Metabolites identified in human blood serum by untargeted LC-MS/MS

Human blood serum was analysed by untargeted liquid chromatography–tandem mass spectrometry on a quadrupole time-of-flight instrument. Compounds were named by matching their fragment spectra against reference libraries, so the list covers only molecules that ionized well and had a library match, not the full serum metabolome.

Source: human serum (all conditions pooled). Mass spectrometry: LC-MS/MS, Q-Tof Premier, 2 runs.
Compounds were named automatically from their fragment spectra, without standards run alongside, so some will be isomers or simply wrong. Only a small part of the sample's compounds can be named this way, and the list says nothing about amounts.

Molecule	Runs identified in
Glycerophosphocholine	2/2
Glycocholic acid	2/2
Phenylalanine	2/2
Tryptophan	2/2
Tyrosine	2/2
12-Ketolithocholic acid	1/2
Arginine	1/2
Carnitine	1/2
Cholic acid	1/2
Creatine	1/2
Indole-3-acetic acid	1/2
Kynurenine	1/2

The aromatic amino acids phenylalanine, tyrosine and tryptophan appear alongside two tryptophan breakdown products: kynurenine from the host kynurenine pathway, and indole-3-acetic acid, which in humans comes largely from gut bacteria. Bile acids are also represented: the primary bile acid cholic acid, its glycine conjugate glycocholic acid, and 12-ketolithocholic acid, a secondary bile acid made by intestinal microbes.